**RALB (RAS like proto-oncogene B), Sus scrofa**

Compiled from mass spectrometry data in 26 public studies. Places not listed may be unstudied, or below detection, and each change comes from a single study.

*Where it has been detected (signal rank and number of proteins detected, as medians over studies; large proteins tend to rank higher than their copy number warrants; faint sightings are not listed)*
- bladder urothelium — #200 of 490 (1 study)
- glomerulus — #350 of 1400 (1 study)
- lung — #650 of 4200 (2 studies, 380 to 910)
- pancreatic ductal organoids — #960 of 8300 (1 study)
- lung — #850 of 4600 (1 study)
- sperm — #560 of 1800 (1 study)
- stomach fundus — #660 of 2400 (1 study)
- cecum — #810 of 3500 (1 study)
- sperm — #580 of 1700 (1 study)
- stomach pylorus — #780 of 3000 (1 study)
- cerebral cortex — #960 of 4600 (1 study)
- oocytes — #700 of 1700 (1 study)
- distal colon — #1000 of 3200 (1 study)
- anterior pituitary cells — #1600 of 6400 (1 study)
- airway leukocytes — #1000 of 2400 (1 study)
- breast — #960 of 2200 (1 study)
- proximal colon — #1300 of 3500 (1 study)
- right atrium — #1600 of 5200 (1 study)
- heart — #1100 of 2400 (1 study)
- longissimus dorsi muscle — #1600 of 5100 (1 study)
- left atrium — #1700 of 5200 (1 study)
- endometrium — #1700 of 5100 (1 study)
- right ventricle — #1800 of 5000 (1 study)
- ileum — #1500 of 3300 (1 study)
- left ventricle — #1900 of 5000 (1 study)
- pituitary gland — #2500 of 6400 (1 study)
- pancreas — #2600 of 6500 (2 studies, 1900 to 3300)
- lung lower lobe — #1900 of 3200 (1 study)
- caudate nucleus — #2400 of 5100 (1 study)
- liver — #2600 of 5600 (1 study)
- lung upper lobe — #1900 of 2900 (1 study)
- kidney — #2100 of 3300 (1 study)

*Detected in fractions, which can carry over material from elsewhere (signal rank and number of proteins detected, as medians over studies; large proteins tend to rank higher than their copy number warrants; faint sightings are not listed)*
- gastric parietal cells, tubulovesicles — #260 of 2400 (1 study)
- gastric parietal cells, stimulation-associated vesicles — #280 of 2400 (1 study)
- seminal plasma, extracellular vesicles — #370 of 1400 (2 studies, 280 to 470)

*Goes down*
- longissimus dorsi muscle of large-body Lijiang pigs | 6 months vs 0 months old, large-body Lijiang pigs | 2.4-fold (n=3)
- longissimus dorsi muscle of small-body Lijiang pigs | 6 months vs 0 months old, small-body Lijiang pigs | 1.9-fold (n=3)